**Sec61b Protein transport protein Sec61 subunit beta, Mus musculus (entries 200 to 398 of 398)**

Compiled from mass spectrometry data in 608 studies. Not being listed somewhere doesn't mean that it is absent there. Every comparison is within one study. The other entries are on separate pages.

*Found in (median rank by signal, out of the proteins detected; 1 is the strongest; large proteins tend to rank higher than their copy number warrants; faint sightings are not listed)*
- NSC-34 cells [rank 1900 of 6300 (1 study)]
- peritoneal mast cells [rank 1600 of 4700 (1 study)]
- full-grown oocytes [rank 1400 of 3400 (1 study)]
- hippocampal neurons [rank 2000 of 7300 (2 studies, 1800 to 2300)]
- intestinal crypts [rank 1500 of 3800 (2 studies, 160 to 2800)]
- left atrium [rank 1800 of 5300 (2 studies, 1100 to 2500)]
- E0771 cells [rank 1900 of 6000 (1 study)]
- left ventricle [rank 1700 of 5100 (2 studies, 1400 to 2100)]
- cortex [rank 1800 of 5400 (2 studies, 780 to 2800)]
- pulmonary artery smooth muscle cells [rank 1200 of 2200 (1 study)]
- reprogrammed hepatocytes [rank 1500 of 3800 (1 study)]
- small intestine [rank 1900 of 6000 (2 studies, 480 to 3400)]
- skin fibroblasts [rank 1800 of 5400 (1 study)]
- immortalized bone marrow-derived macrophages [rank 1900 of 5700 (2 studies, 420 to 3400)]
- cardiac endothelial cells [rank 1200 of 2100 (1 study)]
- brain [rank 2100 of 6700 (16 studies, middle half 1800 to 3000)]
- N9 microglia [rank 2100 of 6300 (1 study)]
- spermatogonia [rank 2000 of 5900 (2 studies, 1600 to 2400)]
- heart [rank 1700 of 4500 (18 studies, middle half 1400 to 2100)]
- hippocampal CA pyramidal cell layer [rank 1600 of 3800 (1 study)]
- pre-B cells [rank 1500 of 3100 (1 study)]
- skeletal muscle fibers [rank 1200 of 1800 (1 study)]
- cortical astrocytes [rank 2200 of 6500 (1 study)]
- bone marrow pro/pre-B cells [rank 1800 of 4200 (1 study)]
- forepaw [rank 1600 of 3500 (1 study)]
- spinal cord stem cell cultures [rank 1900 of 4900 (1 study)]
- preosteoclasts [rank 2000 of 5600 (1 study)]
- colon epithelial cells [rank 1900 of 4700 (5 studies, 570 to 3000)]
- monocytic MDSCs [rank 1200 of 1900 (1 study)]
- B16 cells [rank 2100 of 5600 (1 study)]
- alveolar type 2 cells [rank 1700 of 3700 (1 study)]
- NCU10K cells [rank 1700 of 3600 (1 study)]
- primary neurons [rank 2700 of 9200 (1 study)]
- lung tumor [rank 2000 of 5000 (2 studies, 1600 to 2500)]
- cortical cultures [rank 1900 of 4200 (1 study)]
- bone marrow inflammatory monocytes [rank 2400 of 6700 (1 study)]
- synovial fluid cells [rank 1600 of 3100 (1 study)]
- AML cells [rank 2200 of 5600 (1 study)]
- bone marrow neutrophils [rank 1800 of 3700 (2 studies, 1700 to 1900)]
- forebrain [rank 2600 of 7600 (1 study)]
- hippocampus [rank 2100 of 5000 (23 studies, middle half 1600 to 2600)]
- retinal progenitor cells [rank 2100 of 4700 (1 study)]
- epididymal white adipose tissue [rank 2300 of 5500 (4 studies, 920 to 2600)]
- Purkinje cells [rank 1600 of 2600 (1 study)]
- CT26 cells [rank 1400 of 2100 (1 study)]
- soleus muscle [rank 2100 of 4800 (5 studies, 680 to 2400)]
- cortico-hippocampal neurons [rank 1900 of 3800 (1 study)]
- tendon [rank 1900 of 3600 (1 study)]
- blood progenitor cells [rank 2900 of 8300 (1 study)]
- striatum [rank 2400 of 5400 (6 studies, 1400 to 5500)]
- nucleus pulposus [rank 2100 of 4300 (1 study)]
- cerebral cortex [rank 2600 of 6500 (10 studies, middle half 2000 to 3600)]
- lung fibroblasts [rank 2800 of 7100 (1 study)]
- kidney medullary cells [rank 2200 of 4200 (1 study)]
- LLC cells [rank 2500 of 5500 (1 study)]
- lung neutrophils [rank 2200 of 4200 (1 study)]
- mixed forebrain culture [rank 2000 of 3300 (1 study)]
- pluripotent stem cells [rank 2900 of 7000 (1 study)]
- muscle satellite cells [rank 1800 of 2700 (1 study)]
- rectus femoris muscle [rank 1800 of 2700 (1 study)]
- naive CD4+ T cells [rank 2000 of 3100 (1 study)]
- podocytes [rank 2700 of 5500 (2 studies, 2100 to 3200)]
- glomerular endothelial cells [rank 2300 of 4000 (1 study)]
- heart infarct border zone [rank 2000 of 2900 (1 study)]
- right ventricle [rank 2600 of 4900 (2 studies, 2600 to 2700)]
- neocortex [rank 2800 of 5100 (1 study)]
- muscle [rank 2300 of 3500 (1 study)]
- induced regulatory T cells [rank 2500 of 3800 (1 study)]
- mesangial cells [rank 2400 of 3500 (1 study)]
- cortical cultures (Mus musculus with Human alphaherpesvirus 1) [rank 2600 of 4100 (1 study)]
- embryo head [rank 3600 of 7400 (1 study)]
- heart left ventricle [rank 2700 of 4200 (3 studies, 1900 to 2900)]
- cortical neurons (Mus musculus with West Nile virus) [rank 3000 of 4800 (1 study)]
- thalamus [rank 4100 of 8800 (1 study)]
- activated splenocytes [rank 3300 of 5000 (1 study)]
- prefrontal cortex [rank 3300 of 5100 (3 studies, 3200 to 4300)]
- B16-F10 cells [rank 4500 of 7400 (1 study)]
- diaphragm [rank 4200 of 6100 (1 study)]
- lymph node T cells [rank 4800 of 7000 (1 study)]

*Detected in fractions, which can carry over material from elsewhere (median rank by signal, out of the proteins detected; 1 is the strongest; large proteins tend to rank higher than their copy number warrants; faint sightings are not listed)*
- pancreas, peptide fraction (molecular weight cut-off filtrate) [rank 38 of 510 (1 study)]
- embryonic stem cells, nucleus [rank 220 of 6700 (1 study)]
- mesothelial cells, membranes [rank 240 of 6000 (1 study)]
- bone marrow, membranes [rank 300 of 8500 (1 study)]
- small intestinal epithelial cells, membranes [rank 310 of 6400 (1 study)]
- GT1-7 cells, light organelle pellet [rank 230 of 3500 (1 study)]
- stem cells, chromatin [rank 260 of 4300 (1 study)]
- tail tendon, high salt/SDS extract [rank 160 of 1100 (1 study)]
- pluripotent stem cells, chromatin [rank 400 of 5600 (1 study)]
- tail tendon, soluble fraction [rank 330 of 2600 (1 study)]
- gonadal white adipocytes, culture medium [rank 540 of 6900 (1 study)]
- liver, mitochondria [rank 330 of 2600 (2 studies, 260 to 400)]
- GT1-7 cells, mitochondria [rank 390 of 3400 (1 study)]
- hepatic stellate cells, membranes [rank 470 of 3900 (1 study)]
- prostate dorsolateral lobe, extracellular matrix [rank 260 of 1200 (1 study)]
- iKras PDAC cells, OOPS organic phase [rank 400 of 2600 (1 study)]
- cortical neuron soma, soma [rank 610 of 5800 (1 study)]
- bone marrow-derived dendritic cells, phagosomes [rank 380 of 2300 (1 study)]
- liver, cytoplasm [rank 670 of 6600 (1 study)]
- iKras PDAC cells, RNA-bound proteins (OOPS interface) [rank 440 of 2200 (1 study)]
- liver, post-nuclear supernatant [rank 590 of 3800 (1 study)]
- splenic dendritic cells, intracellular compartment [rank 370 of 1500 (1 study)]
- brown adipocytes, mitochondria [rank 570 of 3200 (1 study)]
- E0771 LM2 cells, plasma membrane [rank 580 of 3300 (1 study)]
- liver, nuclear extract [rank 820 of 6500 (1 study)]
- B16-F10 cells, protein aggregates [rank 390 of 1400 (1 study)]
- bone marrow-derived macrophages, phagosomes [rank 500 of 2100 (1 study)]
- RAW264.7 cells, phagosomes [rank 580 of 2800 (1 study)]
- adipocytes, extracellular vesicles [rank 470 of 1800 (1 study)]
- striatum, synaptic membranes [rank 560 of 2400 (1 study)]
- skeletal muscle, soluble fraction [rank 680 of 3100 (1 study)]
- C2C12 cells, cytoplasm [rank 1100 of 6900 (1 study)]
- embryonic fibroblasts, membranes [rank 870 of 3700 (1 study)]
- liver, membranes [rank 880 of 3500 (1 study)]
- cortical neuron neurites, neurites [rank 1000 of 4500 (1 study)]
- J774 macrophages, light membranes [rank 860 of 3100 (1 study)]
- embryonic stem cells, nuclear extract [rank 970 of 3800 (1 study)]
- embryonic stem cells, chromatin [rank 1300 of 5400 (2 studies, 840 to 1700)]
- small intestinal epithelial cells, cytosol [rank 1400 of 4900 (1 study)]
- kidney, nuclear extract [rank 1900 of 7200 (1 study)]
- hippocampus, synaptosomes [rank 2200 of 8100 (1 study)]

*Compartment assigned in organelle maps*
- endoplasmic reticulum [liver, tibialis anterior muscle]
- endoplasmic reticulum and golgi apparatus [E14TG2a cells]

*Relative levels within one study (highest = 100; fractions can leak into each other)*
- liver 100, spleen 71, kidney 50, lung 46, down to heart 26
- MII oocytes 100, late 2-cell embryo 88, 4-cell embryo 64, late 1-cell embryo 61, down to 8-cell embryo 45
- liver 100, kidney 36, brain 25
- stomach 100, small intestine 74, large intestine 67, lung 53, down to heart 13
- paw skin 100, dorsal root ganglion 88, sciatic nerve 49, dorsal spinal cord 44
- fractions of neural stem cells: nucleus 100, whole 54, cytosol 13
- fractions of 4T1 cells: 2800 g pellet 100, blebbisomes 50, motile vesicles 39, large extracellular vesicles 28, down to small extracellular vesicles 2

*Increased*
- adipocyte-derived extracellular vesicles from epididymal white adipose tissue of male C57BL/6J mice, isolated by ultracentrifugation; obese vs lean mice, ultracentrifugation-isolated AdEVs: 1.6-fold (n=4)
- primary B cells from mouse lymph nodes, activated in culture; LPS + IL-4 stimulation vs naive: 1.9-fold (n=3)
- primary B cells from mouse lymph nodes; activated vs naive: 3.2-fold (n=3)
- CD19+ B cells sorted from lymph nodes of adult C57BL/6 mice; LPS and IL-4 (24 h) vs naive: 2-fold (n=3)
- B cells purified from lymph nodes of adult C57BL/6 mice; anti-CD40 (40 h) vs naive: 1.5-fold (n=3)
- B cells purified from lymph nodes of adult C57BL/6 mice; anti-CD40 + IL-4 (40 h) vs naive: 2-fold (n=3)
- B cells purified from lymph nodes of adult C57BL/6 mice; anti-IgM (40 h) vs naive: 1.8-fold (n=3)
- B cells purified from lymph nodes of adult C57BL/6 mice; anti-IgM + anti-CD40 (40 h) vs naive: 1.6-fold (n=3); this study has 2 more such comparisons
- EpCAM+ colonic epithelial cells sorted from distal colon of C57BL/6 mice; wild-type C. rodentium-attached cells (6 dpi) vs uninfected: 1.6-fold (n=3)
- EpCAM+ colonic epithelial cells sorted from distal colon of C57BL/6 mice; CRM12 C. rodentium-attached cells (6 dpi) vs uninfected: 1.8-fold (n=3)
- mouse embryonic fibroblasts and early iPSC colonies during reprogramming with Yamanaka factors; CYLD-deficient vs wild-type, day 3 of reprogramming: 1.6-fold (n=3)
- cultured early preimplantation embryos of mice; cycloheximide (12 h) vs untreated (12 h): 2.5-fold (n=2)
- forepaws of mice; RDEB vs wild type, 3-4 weeks old: 1.9-fold (n=3)
- immortalized mouse macrophages (wild type); LPS (6 h) vs untreated: 2.5-fold (n=3)
- immortalized mouse macrophages (wild type); LPS (24 h) vs untreated: 2.2-fold (n=3)
- immortalized mouse macrophages with CRISPR MARCKS knockout; LPS (6 h) vs untreated, in MARCKS knockout cells: 1.7-fold (n=3)
- immortalized mouse macrophages with CRISPR MARCKS knockout; LPS (24 h) vs untreated, in MARCKS knockout cells: 1.6-fold (n=3)
- leukemia stem cell-enriched GFP+Kit+ bone marrow cells from mice transplanted with LSK cells transduced with an oncogene; AML1-ETO-driven vs MLL-AF9-driven leukemia: 1.9-fold (n=4)
- liver of C57BL/6N-background mice; Apc/Smad4 intestinal cancer cachexia vs wild-type littermates, females: 1.4-fold (n=2)
- liver of C57BL/6N-background mice; Apc/Smad4 intestinal cancer cachexia vs wild-type littermates, males: 1.4-fold (n=2)
- liver of BALB/c nude mice; SEKI melanoma xenograft cachexia vs tumour-free controls, females: 1.4-fold (n=2)
- livers of adult female mice after 24 h fasting; hepatocyte Tsc1 knockout with RagA GTP vs wild type: 1.4-fold (n=4)
- cultured primary mouse mast cells; IgE and IL-4 vs untreated: 1.5-fold (n=4)
- cultured primary mouse mast cells; IL-4 and IL-33 vs untreated: 1.5-fold (n=4)
- oocytes isolated from mouse ovaries; postnatal day 5 vs day 2: 2.4-fold (n=6)
- primary hepatocytes isolated from liver of adult male C57BL/6NTac mice and 2D-cultured vs liver of adult male C57BL/6NTac mice; 24 h 2D culture of primary hepatocytes vs whole liver: 3.2-fold (n=8)
- right ventricle of adult mice; chronic hypoxia vs standard chow diet (normoxia): 1.8-fold (n=4)

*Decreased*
- brain of C57BL/6J mice; 4 weeks vs 1 week of age: 1.8-fold (n=9)
- immortalized mouse embryonic fibroblasts; Clpp knockout plus Lonp1 knockdown vs control: quantified only in control (n=3)
- immortalized mouse embryonic fibroblasts; Lonp1 siRNA knockdown vs non-targeting siRNA, both in Clpp knockout cells: quantified only in CLPP KO (n=3)
- gastrocnemius muscle of adult male mice; COX10 knockout vs wild type: 1.8-fold (n=3)
- whole lenses of postnatal day 1 C57BL/6J mice vs whole lenses of embryonic day 15.5 C57BL/6J mice; postnatal day 1 vs embryonic day 15.5, wild type: 1.6-fold (n=3)
- superior mesenteric artery of 14-week-old mice; smooth muscle-specific LRP1 knockout vs wild type: quantified only in wild type (n=4)

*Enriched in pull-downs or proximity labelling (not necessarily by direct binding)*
- RNA-bound peptides from brain cells of 12-week-old wild-type and R6/2 Huntington's disease model mice; UV cross-linked vs non-cross-linked, wild type: quantified only in WT UV (n=5)
- RNA-bound peptides from brain cells of 12-week-old wild-type and R6/2 Huntington's disease model mice; UV cross-linked vs non-cross-linked, R6/2 model: quantified only in HD UV (n=5)
- BiCAP GFP-trap pull-downs of FAM134B1-Venus fragment complexes from C2C12 myotubes; FAM134B1/FAM134B2 complex pull-down vs uninduced control: 2.7-fold (n=4)
- Strep-Tactin pull-downs from short-term expanded OT-I CD8+ T cells of mice; CD3ζ-OST pull-down vs untagged control, both stimulated with N4 for 30 s: 2.4-fold (n=3)
- affinity pull-downs from cultured mouse cells; TUBA4A pull-down vs GFP alone: 4.4-fold (n=8)
- anti-FLAG pull-downs from Atg7 knockout mouse embryonic fibroblasts; ATG7(2) pull-down vs empty vector pull-down: 4.6-fold (n=3)
- TRAP eluates from hearts of RiboTag mice; HA ribosome pull-down vs control without HA, sham surgery: 4-fold (n=4)
- TRAP eluates from hearts of RiboTag mice; HA ribosome pull-down vs control without HA, after transverse aortic constriction: 5.7-fold (n=4)
- anti-FLAG pull-downs from testis of adult mice; FLAG knock-in pull-down vs control pull-down: quantified only in FLAG knock-in (n=2)

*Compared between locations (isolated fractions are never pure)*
- extracellular vesicles from mouse 4T1 breast cancer cells; MoVes vs small EVs: 26-fold higher (n=3)
- Mus musculus; brain capillary fraction vs whole brain lysate: 3-fold higher (n=4)
- Mus musculus; tuft cells vs secretory progenitors and deep crypt secretory cells: 2.9-fold lower (n=3)
- Mus musculus; dorsal spinal cord vs dorsal root ganglia: 2-fold lower (n=6)
- Mus musculus; kidney vs brain: 1.4-fold higher (n=2)
- Mus musculus nuclear extract; kidney vs liver, ZT4: 3.3-fold lower (n=3)
- Mus musculus nuclear extract; kidney vs liver, ZT7: 4.1-fold lower (n=3)
- Mus musculus nuclear extract; kidney vs liver, ZT10: 4.5-fold lower (n=3)
- Mus musculus; liver vs kidney: 2-fold higher (n=4)
- Mus musculus; liver vs brain: 3.9-fold higher (n=2)
- Mus musculus; lung vs kidney: quantified only in lung (n=3)
- Mus musculus nuclear extract; lung vs liver, ZT7: 4.8-fold lower (n=3)
- Mus musculus nuclear extract; lung vs liver, ZT10: 4.4-fold lower (n=3)
- mouse neural stem cells; nucleus vs whole cell input: 1.8-fold higher (n=4)
- mouse neural stem cells; nucleus vs cytosol: 7.6-fold higher (n=4)
- Mus musculus; pDC vs cDC2: 1.9-fold higher (n=4)
- Mus musculus T-cell blasts; TIS vs parental cell lysate: 6-fold lower (n=3)
- Mus musculus T-cell blasts; TIS vs parental cell lysate: 2.7-fold lower (n=3)
- Mus musculus T-cell blasts; exosomes vs parental cell lysate: 3.6-fold lower (n=3)

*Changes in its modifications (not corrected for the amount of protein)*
- S14 phosphorylation (Q9CQS8): mouse Ba/F3 pro-B cells expressing JAK2; EPO vs untreated, wild-type JAK2: 1.9-fold lower (n=4)
- S14 phosphorylation (Q9CQS8): mouse Ba/F3 pro-B cells expressing JAK2; ruxolitinib and EPO vs EPO alone, wild-type JAK2: 2.3-fold higher (n=4)
- S17 phosphorylation (Q9CQS8): quiescent primary lung fibroblasts from mice, grown to confluence in culture; 450 mOsm/l medium vs 350 mOsm/l control, both at 37 °C: 1.5-fold lower (n=2)
- S17 phosphorylation (Q9CQS8): mouse NIH3T3 cell clones stably expressing human Erk1; day 3 vs day 1 after plating, wild-type Erk1: 3.7-fold lower (n=3)
- S49 phosphorylation (Q9CQS8): ULK1/ULK2 double knockout mouse embryonic fibroblasts; HBSS starvation (1 h) vs fed DMEM, in ULK1-re-expressing cells: 1.9-fold lower (n=5)
- S49 phosphorylation (Q9CQS8): liver of mice; long-acting glucagon analogue vs vehicle, chow diet: 2.3-fold higher (n=4)
- S7 phosphorylation (Q9CQS8): mouse Ba/F3 pro-B cells expressing JAK2; ruxolitinib and EPO vs EPO alone, wild-type JAK2: 1.7-fold lower (n=4)
- S7 phosphorylation (Q9CQS8): ULK1/ULK2 double knockout mouse embryonic fibroblasts; HBSS starvation (1 h) vs fed DMEM, in ULK1-re-expressing cells: 2.1-fold lower (n=5)
- T9 phosphorylation (Q9CQS8): mouse Ba/F3 pro-B cells expressing JAK2; JAK2 V617F vs wild-type JAK2, both untreated: quantified only in WT untreated (n=4)